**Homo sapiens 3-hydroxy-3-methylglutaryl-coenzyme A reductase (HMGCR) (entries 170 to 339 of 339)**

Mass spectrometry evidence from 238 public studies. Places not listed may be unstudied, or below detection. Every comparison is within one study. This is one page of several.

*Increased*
cultured human cells (FamB set) | Torin plus ATR inhibitor vs Torin alone | 3.2x (n=4)
extracellular matrix purified from cultured human dermal fibroblasts with inducible shRNA, treated with sorbitol | doxycycline-induced anti-PRSS35 shRNA vs anti-PRSS35 shRNA without doxycycline (DMSO) | 2.2x (n=3)
human HCT-116 colon cancer cells | CB039 (24 h) vs DMSO | 2.1x (n=4)
mitochondria isolated from human HEK293 cells | MG132 vs untreated, in wild type | 2.2x (n=3)
human HEK293 cells grown on galactose medium | HA-tagged Orf9b expression vs mock, in TOM70 knockdown cells | quantified only in KD Orf9b (n=4)
human HEK293T cells | MG132 vs DMSO in complete medium | quantified only in MG132 complete (n=4)
human HEK293T cells | MG132 vs DMSO in cysteine-free medium | quantified only in MG132 cys-free (n=4)
human HEK293T cells | MARCHF6 knockout vs non-targeting control | 1.6x (n=3)
human HepG2 hepatoma cells | acetaminophen plus interleukin-6 vs interleukin-6 alone | 2.6x (n=3)
human HepG2 hepatoma cells | diclofenac plus interleukin-6 vs interleukin-6 alone | 2x (n=3)
human HepG2 hepatoma cells | acetaminophen vs DMSO vehicle | 2.5x (n=3)
human HepG2 hepatoma cells | diclofenac vs DMSO vehicle | 1.8x (n=3)
human HepG2 cells | simvastatin (25 µM, 48 h) vs vehicle control | quantified only in simvastatin (n=3, technical repeats)
human HFF-1 foreskin fibroblasts | HCMV infection (72 h) vs mock, in wild-type cells | 4.2x (n=4)
human HFF-1 foreskin fibroblasts | HCMV infection (72 h) vs mock, in ZAP knockout cells | 3.3x (n=4)
human HFFF-TERT fibroblasts | MG132 (from 2 h after infection) vs no MG132, in vaccinia virus infection at 12 h | 5.1x (n=3)
human Hs578T breast cancer cells | CD44 siRNA knockdown vs control | 2.5x (n=3)
proliferative early-passage human IMR90 lung fibroblasts | serum starvation (0.01% FBS, 1 day) vs complete medium | 13x (n=3)
human IMR90 lung fibroblasts | 8 uM Bortezomib (4 h) vs untreated, proliferative cells | 3.6x (n=4)
human IMR90 lung fibroblasts | 8 uM Bortezomib (4 h) vs untreated, senescent cells | 3x (n=4)
H9 human embryonic stem cells differentiating into induced neurons by NGN2 induction | day 1 vs day 0 of neuronal differentiation | 2x (n=2)
human induced pluripotent stem cells 201B7 vs human dermal fibroblasts HDF1388 in culture | iPSC 201B7 vs parental dermal fibroblasts | quantified only in iPSC (n=3)
human induced pluripotent stem cells differentiated into keratinocytes in culture | passage 0 vs day 17 of differentiation | 1.6x (n=5)
human NGN3-inducible iPSC-derived neurons (NGN3m line) differentiated in culture | day 1 vs day 0 of doxycycline-induced NGN3 differentiation | 2.7x (n=3)
human Ff-I01 iPSCs differentiated into hepatocyte-like cells in 2D culture | day 4 of differentiation vs day 0 iPSCs | 2.1x (n=2)
human Ff-I01 iPSCs differentiated into hepatocyte-like cells in 2D culture | day 7 of differentiation vs day 0 iPSCs | 2.2x (n=3)
human Ff-I01 iPSCs differentiated into hepatocyte-like cells in 2D culture | day 9 of differentiation vs day 0 iPSCs | 2x (n=3)
human Ff-I01 iPSCs differentiated into hepatocyte-like cells in 2D culture | day 11 of differentiation vs day 0 iPSCs | 2x (n=3); this study has 3 more such comparisons
human Jurkat T cells | activation for 6 h vs unstimulated | 2.3x (n=3)
human Jurkat T cells | activation for 18 h vs unstimulated | 2.1x (n=3)
human K029A melanoma cells | pitavastatin (24 h) vs DMSO | 4.9x (n=3)
human K029A melanoma cells | pitavastatin (24 h) vs DMSO, in BRAF-inhibitor resistant cells | 7.6x (n=3)
chronically BRAF-inhibitor adapted human K029A melanoma cells | pitavastatin (24 h) vs DMSO, in LacZ-expressing cells | 4.1x (n=3)
human K562 leukemia cells | CDS2 knockout vs control sgRNA | 2.2x (n=4)
human KASUMI-10 acute lymphoblastic leukemia cells | triciribine (24 h) vs DMSO (24 h) | 1.4x (n=4)
primary human kidney proximal tubular epithelial cells (hTECs) expanded in culture | TGF-β for 48 h (samples labelled tgfb_1ug) vs untreated | 1.3x (n=3)
primary human kidney proximal tubular epithelial cells (hTECs) expanded in culture | TGF-β for 48 h (samples labelled tgfb_2ug) vs untreated | 1.3x (n=3)
fresh-frozen tumour tissue from patients with liver or bile duct cancers | hepatocellular carcinoma vs intrahepatic cholangiocarcinoma on normal liver | 10x (n=6)
membrane proteins from human lung adenocarcinoma cell lines | CL1-5 cell line vs CL1-0 cell line | 3.1x (n=3)
human MCF7 breast cancer cells | co-culture with MDA-MB-231 cells (24 h, Transwell) vs culture alone | 1.5x (n=3)
human MDA-MB-231 triple-negative breast cancer cells | radioresistant vs parental (radiosensitive) | 1.9x (n=3)
human NCI-H929 multiple myeloma cells | KANSL2 overexpression vs empty-vector control | 1.6x (n=4)
human OMM2.5 uveal melanoma cells expressing Cas9 with a doxycycline-inducible CDS2 sgRNA | doxycycline-induced CDS2 knockout vs DMSO vehicle | 1.4x (n=3)
human OPM2 multiple myeloma cells | 3 nM carfilzomib (16 h) vs DMSO | 3.2x (n=3)
human OV81.2 ovarian cancer cells | wheldone (1 µM, 24 h) vs DMSO | 1.6x (n=3)
human PaTu-8988T pancreatic cancer cells | 500 nM brequinar (24 h) vs DMSO | 1.4x (n=3)
human PaTu-8988T pancreatic cancer cells | 5 uM brequinar (24 h) vs DMSO | 1.7x (n=3)
human PC3 cells | compound T (48 h) vs DMSO | 2.1x (n=3)
human PSN1 pancreatic cancer cells | JNJ-64619178 plus indisulam (96 h) vs DMSO | 1.9x (n=8)
human RD-ES Ewing sarcoma cells with doxycycline-inducible EWSR1-FLI1 shRNA | doxycycline-induced EWSR1-FLI1 knockdown vs untreated | 2.9x (n=3)
human induced pluripotent stem cell-derived retinal pigment epithelium monolayers | 12 h after enzymatic dissociation vs undissociated monolayer | 1.6x (n=3)
human induced pluripotent stem cell-derived retinal pigment epithelium monolayers | 48 h after enzymatic dissociation vs undissociated monolayer | 2.7x (n=3)
human SK-N-BE2 neuroblastoma cells | VZV infection (48 h) vs uninfected | 2.5x (n=12)
human SK-N-BE2 neuroblastoma cells | VZV infection (22 h) vs uninfected | 5.1x (n=4)
human SK-N-BE2 neuroblastoma cells | VZV infection (30 h) vs uninfected | 4.4x (n=4)
human SK-N-BE2 neuroblastoma cells expressing Cas9 | MPP8 knockout vs non-targeting control | 1.7x (n=3)
human SU-DHL-6 diffuse large B cell lymphoma cells | EZH2 inhibitor vs DMSO | 1.8x (n=4)
human SW1222 colorectal cancer cells | acidic pH 6.4 vs pH 7.4, both in hypoxia | 2.3x (n=3)

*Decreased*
human A549 lung epithelial cells carrying an ISG15-promoter Renilla reporter (AIR cells) | IFN-beta deltaS13 10x vs mock | 1.7x (n=3)
human A549-ACE2 cells | tubercidin vs DMSO, SARS-CoV-2 infected | quantified only in SARS-CoV-2 DMSO (n=4)
human AC16 cardiomyocyte cell line cells | shRPL3 with RPL3L expression vs parental RPL3-expressing cells, both with doxycycline for 8 days | 1.6x (n=3)
human Calu-3 cells | SARS-CoV-2 infection (24 h) vs mock | 1.5x (n=3)
human Calu-3 lung adenocarcinoma cells | alpha variant SARS-CoV-2 (3 days) vs not infected | 1.4x (n=3)
colorectal cancer patient-derived organoid cells expanded in culture | interferon gamma (600 ng/ml, 48 h) vs DMSO vehicle control | 3.6x (n=3)
cultured human cells (FamC set) | Torin vs DMSO | 3.3x (n=4)
cultured human cells (FamB set) | Torin vs DMSO | 2.5x (n=4)
human neural stem cells differentiated in culture for 14 days vs human neural stem cells in culture | 14 days of differentiation (PBS) vs undifferentiated | 2.8x (n=3)
embryoid bodies differentiated from human hi12 iPSCs vs human hi12 induced pluripotent stem cells | embryoid bodies vs iPSCs | 2.6x (n=3)
embryoid bodies differentiated from human H9 embryonic stem cells vs human H9 embryonic stem cells | embryoid body differentiation vs undifferentiated stem cells | 1.5x (n=3)
embryoid bodies differentiated from human HS980 embryonic stem cells vs human HS980 embryonic stem cells | embryoid body differentiation vs undifferentiated stem cells | 2x (n=3)
patient-derived GNS166 glioma stem cells cultured as adherent neural stem cell cultures | 5 µM FRB44 vs untreated | 1.6x (n=4)
patient-derived GNS166 glioma stem cells cultured as adherent neural stem cell cultures | 5 µM FRB56 vs untreated | 1.8x (n=4)
human HCT116 cells with auxin-inducible degron-tagged UPF1 | auxin-induced UPF1 depletion (15 h) vs DMSO | 3.4x (n=5)
human HCT116 cells with auxin-inducible degron-tagged UPF1 | auxin-induced UPF1 depletion (18 h) vs DMSO | 3.2x (n=5)
human HEK293 wild-type cells | hypoxia (1% O2, 1 week) vs normoxia (21% O2) | 3.5x (n=3)
human HEK cells with inducible His-tagged AFG3L2 | doxycycline-induced AFG3L2 E408Q vs uninduced (DMSO) | 1.7x (n=5)
human HEK cells with inducible His-tagged SPG7 | doxycycline-induced SPG7 E409Q vs uninduced (DMSO) | 2.7x (n=5)
FBXO31-knockout human HEK293T cells carrying Shield-1-inducible DD-FLAG-FBXO31 | FBXO31 D334N vs wild-type FBXO31, both induced with Shield-1 for 12 h | 1.4x (n=3)
human HEK293T cells | 0.2 mM CoCl2 (24 h) vs untreated | 1.8x (n=3)
human HFFF-TERT fibroblasts | vaccinia virus 4 h vs 18 h mock | 3.4x (n=3)
human HFFF-TERT fibroblasts | vaccinia virus 6 h vs 18 h mock | 3.3x (n=3)
human HFFF-TERT fibroblasts | vaccinia virus 8 h vs 18 h mock | 3.6x (n=3)
human HFFF-TERT fibroblasts | vaccinia virus 12 h vs 18 h mock | 4.4x (n=3); this study has 2 more such comparisons
human HMC3 microglial cells | Torin2 (24 h) vs DMSO | 2.1x (n=3)
human HT29 colorectal cancer cells | PHD2 and GSTP1 double knockout vs control | 3.2x (n=3)
human HT-29 colorectal adenocarcinoma cells | 25 µM mitragynine (24 h) vs DMSO vehicle | 3.6x (n=5)
human Huh7 hepatoma cells | MERS-CoV infection (24 h) vs mock | 1.6x (n=3)
human Huh7.5 hepatoma cells transduced with lentivirus | Zika virus infection vs mock, in empty-vector control cells | quantified only in control mock (n=4)
human Huh7.5 hepatoma cells transduced with lentivirus | dengue virus 2 infection vs mock, in empty-vector control cells | 4.6x (n=5)
NP-40-insoluble fraction of human IMR90 lung fibroblasts | replicative senescent vs proliferative | 1.9x (n=4)
NP-40-insoluble fraction of human IMR90 lung fibroblasts | replicative senescent vs proliferative, both ATP-supplemented | 2.1x (n=4)
total lysate of human IMR90 lung fibroblasts | replicative senescent vs proliferative | 1.6x (n=4)
proliferative early-passage human IMR90 lung fibroblasts | Inflachromene (5 days) vs untreated | 1.6x (n=3)
proliferative early-passage human IMR90 lung fibroblasts | hydrogen peroxide (2 h, lysed 24 h later) vs untreated | 2.5x (n=3)
induced hepatocytes differentiated from human iPSCs in culture vs human induced pluripotent stem cells | induced hepatocytes vs iPSCs, both control | 2.6x (n=5)
human hiPSC-derived Ngn2-induced neurons vs human hiPSCs | Ngn2-induced neurons (18 days) vs hiPSCs | 2.1x (n=2)
H9 human embryonic stem cells differentiating into induced neurons by NGN2 induction | day 4 vs day 0 of neuronal differentiation | 1.9x (n=2)
H9 human embryonic stem cells differentiating into induced neurons by NGN2 induction | day 6 vs day 0 of neuronal differentiation | 2x (n=2)
H9 human embryonic stem cells differentiating into induced neurons by NGN2 induction | day 8 vs day 0 of neuronal differentiation | 1.4x (n=2)
H9 human embryonic stem cells differentiating into induced neurons by NGN2 induction | day 10 vs day 0 of neuronal differentiation | 1.4x (n=2)
day-12 induced neurons derived from human H9 embryonic stem cells | Torin vs untreated, in quintuple ER-phagy receptor knockout | 1.8x (n=3)
human H9 embryonic stem cell-derived induced neurons at day 12 of differentiation | FAM134C-GFP rescue vs double knockout without rescue | 1.4x (n=3)
human iPSC-derived cells carrying doxycycline-inducible NGN2, cultured feeder-free | day 14 of neuronal induction vs undifferentiated iPSCs | 3.5x (n=3)
human induced pluripotent stem cells differentiated into keratinocytes in culture | day 17 of differentiation vs day 0 | 2x (n=5)
human KOLF2.1J iPSCs differentiated into neurons in culture | day 10 of neuronal differentiation vs undifferentiated iPSCs | 2.6x (n=5)
human KOLF2.1J iPSCs differentiated into neurons in culture | day 14 of neuronal differentiation vs undifferentiated iPSCs | 4.2x (n=5)
human KOLF2.1J iPSCs differentiated into neurons in culture | day 21 of neuronal differentiation vs undifferentiated iPSCs | 2.8x (n=5)
human iPSC-derived (KOLF2.1J) neurons differentiated for 21 days | H1N1 (MOI 5, 48 h) vs mock infection | 1.8x (n=3)
human iPSC-derived (KOLF2.1J) neurons differentiated for 21 days | HSV-1 (MOI 1, 5 days) vs mock infection | 1.7x (n=3)
human JMSU1 bladder cancer cells | erdafitinib-resistant vs parental | 2.2x (n=3)
human K029A melanoma cells | chronic BRAF-inhibitor resistant vs parental, both DMSO-treated | 2.2x (n=3)
human K029A melanoma cells | pitavastatin plus GGPP vs pitavastatin alone, in BRAF-inhibitor resistant cells | 3.5x (n=3)
human LNCaP cells | compound T (48 h) vs DMSO | 4.7x (n=3)
human LX2 hepatic stellate cells | A-83-01 vs no inhibitor, both with TGFb | 1.6x (n=3)
human MCF7 breast cancer cells | STARD7 shRNA knockdown vs control shRNA | 1.9x (n=3)
human MCF7 breast cancer cells | tamoxifen-resistant (TAMR) vs parental, both serum-starved and unstimulated | 3.5x (n=3)
human MD55A3 melanoma cells | IFNγ (250 U/ml, 48 h) vs untreated | 38x (n=2)
human MOLM-14 acute myeloid leukemia cells | 100 nM crenolanib vs DMSO control | 1.4x (n=3)
human NCI-H1944 lung adenocarcinoma cells | IFN-γ (24 h) vs no IFN-γ, both with negative control siRNA | 1.4x (n=3)
human NCI-H1944 lung adenocarcinoma cells | IFN-γ (48 h) vs no IFN-γ, both with negative control siRNA | 1.6x (n=3)
human NCI-H1944 lung adenocarcinoma cells | IFN-γ (24 h) vs no IFN-γ, both with PTP4A1 siRNA | 1.5x (n=3)
human NCI-H1944 lung adenocarcinoma cells | IFN-γ (48 h) vs no IFN-γ, both with PTP4A1 siRNA | 1.4x (n=3)
human NCI-H660 cells | compound T (48 h) vs DMSO | 2.4x (n=3)
human PANC-1 pancreatic carcinoma cells | vvDD-IL15 vaccinia virus infection vs mock | 1.4x (n=4)
human PC3 prostate cancer cells vs human RWPE-1 benign prostate epithelial cells | PC3 prostate cancer cells vs benign RWPE-1 cells, both in MEM | quantified only in RWPE-1 MEM (n=3)
primary proximal tubular epithelial cells cultured from human kidney | hypoxia (1% O2, 24 h) vs normoxia (20% O2, 24 h) | 2x (n=3)
human ReNcell neural stem cells differentiated into neurons | day 3 vs day 0 of neuronal induction, 2D culture | 2.4x (n=2)
human ReNcell neural stem cells differentiated into neurons | day 8 vs day 0 of neuronal induction, 2D culture | 1.5x (n=2)
human ReNcell neural stem cells differentiated into neurons | day 3 vs day 0 of neuronal induction, 3D culture | 1.6x (n=2)
human SEM B-cell acute lymphoblastic leukemia cells carrying an auxin-inducible degron on CTCF | CTCF degradation by IAA (12 h) vs untreated | 1.4x (n=3)
human SEM B-cell acute lymphoblastic leukemia cells carrying an auxin-inducible degron on CTCF | CTCF degradation by IAA (24 h) vs untreated | 1.6x (n=3)
human SEM B-cell acute lymphoblastic leukemia cells carrying an auxin-inducible degron on CTCF | CTCF degradation by IAA (48 h) vs untreated | 1.4x (n=3)
in vitro differentiated human SGBS adipocytes | 10 µM TBBPA vs DMSO (8 days) | 2x (n=4)
human SK-ES-1 Ewing sarcoma cells with doxycycline-inducible EWSR1-FLI1 shRNA | doxycycline-induced EWSR1-FLI1 knockdown vs untreated | 1.8x (n=3)
human SW1222 colorectal cancer cells | hypoxia vs normoxia, both at pH 7.4 | 2.6x (n=3)
human SW620 colorectal adenocarcinoma cells vs human SW480 colorectal adenocarcinoma cells | SW620 vs SW480 cells | 4.3x (n=3)
PMA-differentiated human THP-1 cells expressing dCas9-KRAB (CRISPRi) | LPS (100 ng/ml, 8 h) vs unstimulated | 1.7x (n=6)
PMA-differentiated human THP-1 macrophages | MVA infection (12 h) vs mock-infected (12 h) | 2.2x (n=2)
PMA-differentiated human THP-1 macrophages | MVA infection with cytosine arabinoside (12 h) vs mock-infected (12 h) | 2.1x (n=2)
human U251 glioblastoma cells under continuous temozolomide treatment | temozolomide for 3 days vs untreated | 1.6x (n=5)

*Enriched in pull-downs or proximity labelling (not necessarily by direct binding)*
GFP pull-downs from human cultured epithelial cells | TXNDC15-GFP pull-down vs control IP | quantified only in TXNDC15-GFP IP (n=2)
anti-FLAG pull-downs from human HaCaT keratinocytes expressing FLAG-tagged dengue virus envelope protein | E273T envelope pull-down vs control pull-down | quantified only in HaCaT E273T (n=3)
Strep-Tactin pull-downs from human HEK293 Jump-In cells expressing Strep-HA tagged bait | SLC6A8 wild-type pull-down vs GFP alone | quantified only in SLC6A8 WT (n=2)
anti-HA pull-downs from FBXO31-knockout human HEK293T cells expressing HA-FBXO31(ΔF-box, D334N) vs FBXO31-knockout human HEK293T cells without HA-tagged bait, anti-HA pull-downs | HA-FBXO31(ΔF-box, D334N) pull-down vs no-bait control, untreated cells | quantified only in D334N IP (n=3)
native mononucleosome chromatin immunoprecipitates from human HEK293T cells | VPS72 antibody IP vs GFP antibody IP | quantified only in VPS72 IP (n=2)
anti-HA pull-downs from human Huh7.5 hepatoma cells | HA-tagged VCP pull-down vs empty-vector control pull-down, mock-infected | quantified only in VCP mock (n=5)
centrosome-bait immunoprecipitates from iPSC-derived human neural stem cells (day 15) | CDK5RAP2 pull-down vs no-antibody control, DMSO-treated | quantified only in CDK5RAP2 DMSO (n=4)
centrosome-bait immunoprecipitates from iPSC-derived human neural stem cells (day 15) | CDK5RAP2 pull-down vs no-antibody control, both nocodazole-treated | quantified only in CDK5RAP2 nocodazole (n=4)
anti-GFP pull-downs from human MCF-7 cells overexpressing GFP-tagged proteins vs anti-GFP pull-downs from human MCF-7 cells overexpressing GFP | GFP-TSPN6 pull-down vs GFP alone | 7.5x (n=4)
BioID proximity-labelled proteins from human T-REx HEK293 cells | NS2A BioID vs negative control | 8.2x (n=3)
APEX2 proximity-labelling streptavidin pull-downs from human U2OS Flp-In T-REx cells expressing mitochondria-anchored FRB-FIS1 | APEX2-ULK1-K46I vs APEX2 alone, both tethered to mitochondria | 3.4x (n=3)

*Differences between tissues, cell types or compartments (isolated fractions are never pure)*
Homo sapiens CD4+ T cells | membrane/organelle fraction vs cytosol, resting cells | 2x higher (n=3)
Homo sapiens | fibroblasts vs iPSCs | 3.9x lower (n=3)
Homo sapiens | foreskin fibroblasts vs H9 embryonic stem cells | 1.9x lower (n=3)
Homo sapiens | foreskin fibroblasts vs HS980 embryonic stem cells | 3.2x lower (n=3)
Homo sapiens | HCT116 vs HCT15 cells, both with BSA vehicle | 1.8x lower (n=6)
human HEK293T cells expressing cleavable epitope-tagged REEP5 | microsomes vs cell lysate | 2.3x higher (n=3)
Homo sapiens | hepatic stellate cells vs hepatocytes | 10x lower (n=3)
Homo sapiens | HepG2 cells vs PH5CH hepatocytes | 6.5x higher (n=3)
Homo sapiens | HT-29 cells vs iPSCs | 2.2x lower (n=3)
Homo sapiens | liver sinusoidal endothelial cells vs hepatocytes | 9.9x lower (n=3)
Homo sapiens | RKO cells vs iPSCs | 2.6x lower (n=3)

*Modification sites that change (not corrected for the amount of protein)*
K248 ubiquitination (GlyGly on lysine) (P04035): human TMD8 B-cell lymphoma cells expressing analog-sensitive CSK-T266G | 3-IB-PP1 (5 min) vs DMSO | 4.5x higher (n=3)
K666 acetylation (P04035): human NCI-H929 multiple myeloma cells | KANSL2 overexpression vs empty-vector control | 2.4x higher (n=4)
S356 phosphorylation (P04035): human A549 cells | HBSS starvation (1 h) vs fed DMEM | 2.6x lower (n=6)
S504 phosphorylation (P04035): human D425 medulloblastoma cells | Prostetin (250 nM, 1 h) vs DMSO, both stimulated with bFGF | 1.5x lower (n=3)
S872 phosphorylation (P04035): human Jurkat T cells | activation for 18 h vs unstimulated | 1.9x higher (n=3)
S872 phosphorylation (P04035): differentiated human SGBS adipocytes at day 12 | 2 µM rosiglitazone vs solvent control | 11x higher (n=4)
S872 phosphorylation (P04035): differentiated human SGBS adipocytes at day 12 vs human SGBS preadipocytes | differentiated adipocytes (solvent) vs preadipocytes | quantified only in solvent (n=4)
T355 phosphorylation (P04035): human DLD-1 cells | 10% serum (10 min) vs untreated | 54x lower (n=4)